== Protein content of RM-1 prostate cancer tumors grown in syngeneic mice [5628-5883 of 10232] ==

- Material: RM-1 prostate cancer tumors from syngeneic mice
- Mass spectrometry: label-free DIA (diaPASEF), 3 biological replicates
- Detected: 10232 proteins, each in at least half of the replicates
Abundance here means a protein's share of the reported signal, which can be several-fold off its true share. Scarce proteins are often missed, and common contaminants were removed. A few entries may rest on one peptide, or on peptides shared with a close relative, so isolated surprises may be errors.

gene_name	accession	protein	share (ppm)	detected_in
Trim11	Q99PQ2	E3 ubiquitin-protein ligase TRIM11	11	3/3
Phf23	Q8BSN5	PHD finger protein 23	11	3/3
Cnpy3	Q9DAU1	Protein canopy homolog 3	11	3/3
Shoc2	O88520	Leucine-rich repeat protein SHOC-2	11	3/3
Atraid	Q6PGD0	All-trans retinoic acid-induced differentiation factor	11	3/3
Cks2	P56390	Cyclin-dependent kinases regulatory subunit 2	11	3/3
Fam83h	Q148V8	Protein FAM83H	11	3/3
Pusl1	A2ADA5	tRNA pseudouridine synthase-like 1	11	3/3
Arid4a	F8VPQ2	AT-rich interactive domain-containing protein 4A	11	3/3
Mgat4b	Q812F8	Alpha-1,3-mannosyl-glycoprotein 4-beta-N-acetylglucosaminyltransferase B	11	3/3
Lrp1b	Q9JI18	Low-density lipoprotein receptor-related protein 1B	11	3/3
Tmem128	Q9CZB9	Transmembrane protein 128	11	3/3
Gcfc2	Q8BKT3	Intron Large complex component GCFC2	11	3/3
Atg2b	Q80XK6	Autophagy-related protein 2 homolog B	11	3/3
Tm2d3	Q8BJ83	TM2 domain-containing protein 3	11	3/3
Grpel2	O88396	GrpE protein homolog 2, mitochondrial	11	3/3
Myo1f	P70248	Unconventional myosin-If	11	3/3
Gja1	P23242	Gap junction alpha-1 protein	11	3/3
Fdft1	P53798	Squalene synthase	11	3/3
Sbno2	Q7TNB8	Protein strawberry notch homolog 2	11	3/3
Tmprss13	Q5U405	Transmembrane protease serine 13	11	3/3
Wdr13	Q91V09	WD repeat-containing protein 13	11	3/3
Tsen34	Q8BMZ5	tRNA-splicing endonuclease subunit Sen34	11	3/3
Q9CYI0	Q9CYI0	Protein Njmu-R1	11	3/3
mt-Nd2	P03893	NADH-ubiquinone oxidoreductase chain 2	11	3/3
Glt8d1	Q6NSU3	Glycosyltransferase 8 domain-containing protein 1	11	3/3
Phf8	Q80TJ7	Histone lysine demethylase PHF8	11	3/3
Synrg	Q5SV85	Synergin gamma	11	3/3
Aar2	Q9D2V5	Protein AAR2 homolog	11	3/3
Ldhb	P16125	L-lactate dehydrogenase B chain	11	3/3
Ifit2	Q64112	Interferon-induced protein with tetratricopeptide repeats 2	11	3/3
Arfrp1	Q8BXL7	ADP-ribosylation factor-related protein 1	11	3/3
Lcp2	Q60787	Lymphocyte cytosolic protein 2	11	3/3
Trappc2	Q9CQP2	Trafficking protein particle complex subunit 2	11	3/3
Mmab	Q9D273	Corrinoid adenosyltransferase MMAB	11	3/3
Gps2	Q921N8	G protein pathway suppressor 2	11	3/3
Twist2	Q9D030	Twist-related protein 2	11	3/3
Rce1	P57791	CAAX prenyl protease 2	11	3/3
Fut11	Q8BHC9	GDP-fucose protein O-fucosyltransferase 4	11	3/3
Adarb1	Q91ZS8	Double-stranded RNA-specific editase 1	11	3/3
Casp12	O08736	Caspase-12	11	3/3
Tmem119	Q8R138	Transmembrane protein 119	11	3/3
Leprot	O89013	Leptin receptor gene-related protein	11	3/3
Acbd6	Q9D061	Acyl-CoA-binding domain-containing protein 6	11	3/3
Hk3	Q3TRM8	Hexokinase-3	11	3/3
Med4	Q9CQA5	Mediator of RNA polymerase II transcription subunit 4	11	3/3
Brap	Q99MP8	BRCA1-associated protein	11	3/3
Scd1	P13516	Acyl-CoA desaturase 1	11	3/3
Aamdc	Q8R0P4	Mth938 domain-containing protein	11	3/3
Vti1a	O89116	Vesicle transport through interaction with t-SNAREs homolog 1A	11	3/3
Dnmt3c	P0DOY1	DNA (cytosine-5)-methyltransferase 3C	11	3/3
Dlg3	P70175	Disks large homolog 3	11	3/3
Loxhd1	C8YR32	Lipoxygenase homology domain-containing protein 1	11	2/3
Echdc2	Q3TLP5	Enoyl-CoA hydratase domain-containing protein 2, mitochondrial	11	3/3
Mbtd1	Q6P5G3	MBT domain-containing protein 1	10	3/3
Crip1	P63254	Cysteine-rich protein 1	10	3/3
Iqsec2	Q5DU25	IQ motif and SEC7 domain-containing protein 2	10	3/3
Ccdc102a	Q3TMW1	Coiled-coil domain-containing protein 102A	10	3/3
Pkd2	O35245	Polycystin-2	10	3/3
Mtres1	Q9CQF4	Mitochondrial transcription rescue factor 1	10	3/3
Atrn	Q9WU60	Attractin	10	3/3
Ankrd13a	Q80UP5	Ankyrin repeat domain-containing protein 13A	10	3/3
Oxnad1	Q8VE38	Oxidoreductase NAD-binding domain-containing protein 1	10	3/3
Ap1g2	O88512	AP-1 complex subunit gamma-like 2	10	3/3
Il1rl1	P14719	Interleukin-1 receptor-like 1	10	3/3
Hic2	Q9JLZ6	Hypermethylated in cancer 2 protein	10	3/3
Cyth3	O08967	Cytohesin-3	10	3/3
Anapc16	Q9CPV2	Anaphase-promoting complex subunit 16	10	3/3
Ptprb	B2RU80	Receptor-type tyrosine-protein phosphatase beta	10	3/3
Vsig10	D3YX43	V-set and immunoglobulin domain-containing protein 10	10	3/3
Grk6	O70293	G protein-coupled receptor kinase 6	10	3/3
Hopx	Q8R1H0	Homeodomain-only protein	10	3/3
Scarf1	Q5ND28	Scavenger receptor class F member 1	10	3/3
Rabepk	Q8VCH5	Rab9 effector protein with kelch motifs	10	3/3
Pip5k1c	O70161	Phosphatidylinositol 4-phosphate 5-kinase type-1 gamma	10	3/3
Zfp91	Q62511	E3 ubiquitin-protein ligase ZFP91	10	3/3
Tmem192	Q9CXT7	Transmembrane protein 192	10	3/3
Pbxip1	Q3TVI8	Pre-B-cell leukemia transcription factor-interacting protein 1	10	3/3
F3	P20352	Tissue factor	10	3/3
Yipf6	Q8BR70	Protein YIPF6	10	3/3
Nagpa	Q8BJ48	N-acetylglucosamine-1-phosphodiester alpha-N-acetylglucosaminidase	10	3/3
Mocs1	Q5RKZ7	Molybdenum cofactor biosynthesis protein 1	10	3/3
Gltp	Q9JL62	Glycolipid transfer protein	10	3/3
Orc5	Q9WUV0	Origin recognition complex subunit 5	10	3/3
Ampd3	O08739	AMP deaminase 3	10	3/3
Tfpi	O54819	Tissue factor pathway inhibitor	10	3/3
Camlg	P49070	Guided entry of tail-anchored proteins factor CAMLG	10	3/3
Stard7	Q8R1R3	StAR-related lipid transfer protein 7, mitochondrial	10	3/3
Pcsk9	Q80W65	Proprotein convertase subtilisin/kexin type 9	10	3/3
Znf512	Q69Z99	Zinc finger protein 512	10	3/3
Pglyrp1	O88593	Peptidoglycan recognition protein 1	10	3/3
Ppp2r5b	Q6PD28	Serine/threonine-protein phosphatase 2A 56 kDa regulatory subunit beta isoform	10	3/3
Sike1	Q9CPR7	Suppressor of IKBKE 1	10	3/3
Pde4a	O89084	3',5'-cyclic-AMP phosphodiesterase 4A	10	3/3
Slc39a14	Q75N73	Metal cation symporter ZIP14	10	3/3
Dpcd	Q8BPA8	Protein DPCD	10	3/3
Senp7	Q8BUH8	Sentrin-specific protease 7	10	3/3
Ca9	Q8VHB5	Carbonic anhydrase 9	10	3/3
Trim3	Q9R1R2	Tripartite motif-containing protein 3	10	3/3
Arl2bp	Q9D385	ADP-ribosylation factor-like protein 2-binding protein	10	3/3
Ttl	P38585	Tubulin--tyrosine ligase	10	3/3
Samd4b	Q80XS6	Protein Smaug homolog 2	10	3/3
Haus3	Q8QZX2	HAUS augmin-like complex subunit 3	10	3/3
Kctd15	Q8K0E1	BTB/POZ domain-containing protein KCTD15	10	3/3
Arhgef10l	A2AWP8	Rho guanine nucleotide exchange factor 10-like protein	10	3/3
Taf7	Q9R1C0	Transcription initiation factor TFIID subunit 7	10	3/3
Igkv6-17	P01633	Immunoglobulin kappa chain variable 6-17	10	3/3
Usf2	Q64705	Upstream stimulatory factor 2	10	3/3
Elf2	Q9JHC9	ETS-related transcription factor Elf-2	10	3/3
Uqcc4	Q6RUT7	Ubiquinol-cytochrome c reductase complex assembly factor 4	10	3/3
Cdc27	A2A6Q5	Cell division cycle protein 27 homolog	10	3/3
Marf1	Q8BJ34	Meiosis regulator and mRNA stability factor 1	10	3/3
Kif22	Q3V300	Kinesin-like protein KIF22	10	3/3
Gabpb2	P81069	GA-binding protein subunit beta-2	10	3/3
Sin3b	Q62141	Paired amphipathic helix protein Sin3b	10	3/3
Tti1	Q91V83	TELO2-interacting protein 1 homolog	10	3/3
Taf1	Q80UV9	Transcription initiation factor TFIID subunit 1	10	3/3
Mapk8	Q91Y86	Mitogen-activated protein kinase 8	10	3/3
Yju2	Q9D6J3	Splicing factor YJU2	10	3/3
Hscb	Q8K3A0	Iron-sulfur cluster co-chaperone protein HscB	10	3/3
Nanp	Q9CPT3	N-acylneuraminate-9-phosphatase	10	3/3
Scd4	Q6T707	Stearoyl-CoA desaturase 4	10	3/3
Orc3	Q9JK30	Origin recognition complex subunit 3	10	3/3
Mvb12a	Q78HU3	Multivesicular body subunit 12A	10	3/3
Tmem69	Q3KQJ0	Transmembrane protein 69	10	3/3
Plxna2	P70207	Plexin-A2	10	3/3
Cebpzos	Q8BTE5	Protein CEBPZOS	10	3/3
Plxnd1	Q3UH93	Plexin-D1	10	3/3
Tmem135	Q9CYV5	Transmembrane protein 135	10	3/3
Med15	Q924H2	Mediator of RNA polymerase II transcription subunit 15	10	3/3
Iqcj-Schip1/Schip1	A0A088MLT8	IQCJ-SCHIP1 readthrough transcript protein	10	3/3
Alg14	Q9D081	UDP-N-acetylglucosamine transferase subunit ALG14	10	3/3
Mef2a	Q60929	Myocyte-specific enhancer factor 2A	10	3/3
Mrpl33	Q9CQP0	Large ribosomal subunit protein bL33m	10	3/3
Klc2	O88448	Kinesin light chain 2	10	3/3
Itgax	Q9QXH4	Integrin alpha-X	10	3/3
Gng2	P63213	Guanine nucleotide-binding protein G(I)/G(S)/G(O) subunit gamma-2	10	3/3
Serpinb11	Q9CQV3	Serpin B11	10	2/3
Wipf1	Q8K1I7	WAS/WASL-interacting protein family member 1	10	3/3
Prrc2b	Q7TPM1	Protein PRRC2B	10	3/3
Ap4m1	Q9JKC7	AP-4 complex subunit mu-1	10	3/3
Pxk	Q8BX57	PX domain-containing protein kinase-like protein	10	3/3
Epn1	Q80VP1	Epsin-1	10	3/3
Nlrx1	Q3TL44	NLR family member X1	10	3/3
Arsa	P50428	Arylsulfatase A	10	3/3
Cbx6	Q9DBY5	Chromobox protein homolog 6	10	3/3
Hus1	Q8BQY8	Checkpoint protein HUS1	10	3/3
Lztr1	Q9CQ33	Leucine-zipper-like transcriptional regulator 1	10	3/3
Faim	Q9WUD8	Fas apoptotic inhibitory molecule 1	10	3/3
Nckap1l	Q8K1X4	Nck-associated protein 1-like	10	3/3
Ccnb1	P24860	G2/mitotic-specific cyclin-B1	10	3/3
Slc25a19	Q9DAM5	Mitochondrial thiamine pyrophosphate carrier	10	3/3
Gstp2	P46425	Glutathione S-transferase P 2	10	3/3
Mlst8	Q9DCJ1	Target of rapamycin complex subunit LST8	10	3/3
Brpf3	B2KF05	Bromodomain and PHD finger-containing protein 3	10	3/3
Smtn	Q921U8	Smoothelin	10	3/3
Kbtbd4	Q8R179	Kelch repeat and BTB domain-containing protein 4	9.9	3/3
Rnft1	Q9DCN7	E3 ubiquitin-protein ligase RNFT1	9.9	3/3
Kremen1	Q99N43	Kremen protein 1	9.9	3/3
Clk1	P22518	Dual specificity protein kinase CLK1	9.9	3/3
Dalrd3	Q6PJN8	DALR anticodon-binding domain-containing protein 3	9.9	3/3
Rcc1l	Q9CYF5	RCC1-like G exchanging factor-like protein	9.9	3/3
Dhcr24	Q8VCH6	Delta(24)-sterol reductase	9.9	3/3
Gpat4	Q8K2C8	Glycerol-3-phosphate acyltransferase 4	9.9	3/3
Atn1	O35126	Atrophin-1	9.9	3/3
Prr11	Q8BHE0	Proline-rich protein 11	9.9	3/3
Gpatch4	Q3TFK5	G patch domain-containing protein 4	9.9	3/3
Pou2f1	P25425	POU domain, class 2, transcription factor 1	9.9	3/3
Col16a1	Q8BLX7	Collagen alpha-1(XVI) chain	9.9	3/3
Baz2b	A2AUY4	Bromodomain adjacent to zinc finger domain protein 2B	9.8	3/3
Ap3s2	Q8BSZ2	AP-3 complex subunit sigma-2	9.8	3/3
Spast	Q9QYY8	Spastin	9.8	3/3
Gpd1	P13707	Glycerol-3-phosphate dehydrogenase [NAD(+)], cytoplasmic	9.8	3/3
Tlk2	O55047	Serine/threonine-protein kinase tousled-like 2	9.8	3/3
Setd2	E9Q5F9	Histone-lysine N-methyltransferase SETD2	9.8	3/3
Etnk1	Q9D4V0	Ethanolamine kinase 1	9.8	3/3
Q80WR5	Q80WR5	UPF0688 protein C1orf174 homolog	9.8	3/3
Mrpl51	Q9CPY1	Large ribosomal subunit protein mL51	9.8	3/3
Ppcdc	Q8BZB2	Phosphopantothenoylcysteine decarboxylase	9.8	3/3
Commd6	Q3V4B5	COMM domain-containing protein 6	9.8	3/3
Baiap2l1	Q9DBJ3	BAR/IMD domain-containing adapter protein 2-like 1	9.8	3/3
Gon7	P0C8B4	EKC/KEOPS complex subunit GON7	9.8	3/3
Qser1	A0A338P6K9	Glutamine and serine-rich protein 1	9.8	3/3
Mbd1	Q9Z2E2	Methyl-CpG-binding domain protein 1	9.8	3/3
Nup42	Q8CIC2	Nucleoporin NUP42	9.8	3/3
Clk2	O35491	Dual specificity protein kinase CLK2	9.8	3/3
Aspscr1	Q8VBT9	Tether containing UBX domain for GLUT4	9.8	3/3
Ptprcap	Q64697	Protein tyrosine phosphatase receptor type C-associated protein	9.8	3/3
Gzmb	P04187	Granzyme B(G,H)	9.8	3/3
Atp13a3	Q5XF89	Polyamine-transporting ATPase 13A3	9.8	3/3
Zfyve27	Q3TXX3	Protrudin	9.8	3/3
Agap3	Q8VHH5	Arf-GAP with GTPase, ANK repeat and PH domain-containing protein 3	9.8	3/3
Slc35f6	Q8VE96	Solute carrier family 35 member F6	9.8	3/3
LRWD1	Q8BUI3	Leucine-rich repeat and WD repeat-containing protein 1	9.7	3/3
Natd1	Q9DBW3	Protein NATD1	9.7	3/3
Tigar	Q8BZA9	Fructose-2,6-bisphosphatase TIGAR	9.7	3/3
Inpp5f	Q8CDA1	Phosphatidylinositide phosphatase SAC2	9.7	3/3
Mbtps2	Q8CHX6	Membrane-bound transcription factor site-2 protease	9.7	3/3
Ivns1abp	Q920Q8	Influenza virus NS1A-binding protein homolog	9.7	3/3
Oard1	Q8R5F3	ADP-ribose glycohydrolase OARD1	9.7	3/3
S100a1	P56565	Protein S100-A1	9.7	3/3
Ino80c	Q8BHA0	INO80 complex subunit C	9.7	3/3
Clasrp	Q8CFC7	CLK4-associating serine/arginine rich protein	9.7	3/3
Nkrf	Q8BY02	NF-kappa-B-repressing factor	9.7	3/3
Hdhd3	Q9CYW4	Haloacid dehalogenase-like hydrolase domain-containing protein 3	9.7	3/3
Mapk7	Q9WVS8	Mitogen-activated protein kinase 7	9.7	3/3
Rbl1	Q64701	Retinoblastoma-like protein 1	9.7	3/3
Mafk	Q61827	Transcription factor MafK	9.7	3/3
Elovl5	Q8BHI7	Very long chain fatty acid elongase 5	9.7	3/3
Tmem39b	Q810L4	Transmembrane protein 39B	9.7	3/3
Tlcd1	Q99JT6	TLC domain-containing protein 1	9.7	3/3
Rtn2	O70622	Reticulon-2	9.7	2/3
Yeats2	Q3TUF7	YEATS domain-containing protein 2	9.7	3/3
Wwox	Q91WL8	WW domain-containing oxidoreductase	9.7	3/3
Med10	Q9CXU0	Mediator of RNA polymerase II transcription subunit 10	9.7	3/3
Spred2	Q924S7	Sprouty-related, EVH1 domain-containing protein 2	9.7	3/3
Mtmr12	Q80TA6	Myotubularin-related protein 12	9.6	3/3
Cwf19l2	Q8BG79	CWF19-like protein 2	9.6	3/3
Arl6ip4	Q9JM93	ADP-ribosylation factor-like protein 6-interacting protein 4	9.6	3/3
Nudt8	Q9CR24	Mitochondrial coenzyme A diphosphatase NUDT8	9.6	3/3
Tsen2	Q6P7W5	tRNA-splicing endonuclease subunit Sen2	9.6	3/3
Armc6	Q8BNU0	Armadillo repeat-containing protein 6	9.6	3/3
Fam32a	Q9CR80	Protein FAM32A	9.6	3/3
Polr3d	Q91WD1	DNA-directed RNA polymerase III subunit RPC4	9.6	3/3
Mtmr14	Q8VEL2	Phosphatidylinositol-3,5-bisphosphate 3-phosphatase MTMR14	9.6	3/3
Fbxl8	Q8CIG9	F-box/LRR-repeat protein 8	9.6	3/3
Pcdh18	Q8VHR0	Protocadherin 18	9.6	3/3
Spns1	Q8R0G7	Protein spinster homolog 1	9.6	3/3
Them4	Q3UUI3	Acyl-coenzyme A thioesterase THEM4	9.6	3/3
Pts	Q9R1Z7	6-pyruvoyl tetrahydrobiopterin synthase	9.6	3/3
Vamp4	O70480	Vesicle-associated membrane protein 4	9.6	3/3
Nbeal2	Q6ZQA0	Neurobeachin-like protein 2	9.6	3/3
Med22	Q62276	Mediator of RNA polymerase II transcription subunit 22	9.6	3/3
Fam111a	Q9D2L9	Serine protease FAM111A	9.6	3/3
Pcif1	P59114	mRNA (2'-O-methyladenosine-N(6)-)-methyltransferase	9.5	3/3
Serpine2	Q07235	Glia-derived nexin	9.5	3/3
Chic2	Q9D9G3	Cysteine-rich hydrophobic domain-containing protein 2	9.5	3/3
Pex10	B1AUE5	Peroxisome biogenesis factor 10	9.5	3/3
Hilpda	Q9JLS0	Hypoxia-inducible lipid droplet-associated protein	9.5	3/3
Arb2a	Q3TNH5	Cotranscriptional regulator ARB2A	9.5	3/3
Trip4	Q9QXN3	Activating signal cointegrator 1	9.5	3/3
Tdg	P56581	G/T mismatch-specific thymine DNA glycosylase	9.5	3/3
Tom1l1	Q923U0	TOM1-like protein 1	9.5	3/3
Ptprj	Q64455	Receptor-type tyrosine-protein phosphatase eta	9.5	3/3
Slc25a40	Q8BGP6	Mitochondrial glutathione transporter SLC25A40	9.5	3/3
Usp46	P62069	Ubiquitin carboxyl-terminal hydrolase 46	9.5	3/3
Haus1	Q8BHX1	HAUS augmin-like complex subunit 1	9.5	3/3
Tln2	Q71LX4	Talin-2	9.5	3/3
Pear1	Q8VIK5	Platelet endothelial aggregation receptor 1	9.5	3/3
Mpeg1	A1L314	Macrophage-expressed gene 1 protein	9.5	3/3
Usp3	Q91W36	Ubiquitin carboxyl-terminal hydrolase 3	9.5	3/3
Sidt2	Q8CIF6	SID1 transmembrane family member 2	9.5	3/3
Gpatch1	Q9DBM1	G patch domain-containing protein 1	9.5	3/3
Runx1	Q03347	Runt-related transcription factor 1	9.5	3/3
Kntc1	Q8C3Y4	Kinetochore-associated protein 1	9.5	3/3
Wwp2	Q9DBH0	NEDD4-like E3 ubiquitin-protein ligase WWP2	9.5	3/3